**NCU03801 (Alkaline phosphatase) in Neurospora crassa**

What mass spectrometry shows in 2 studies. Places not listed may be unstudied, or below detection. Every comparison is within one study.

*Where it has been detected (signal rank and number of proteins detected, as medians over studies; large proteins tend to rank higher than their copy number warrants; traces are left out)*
conidia  no. 950 of 3600 (1 study)
mycelium  no. 1200 of 3600 (1 study)
cultured cells  no. 1400 of 3600 (1 study)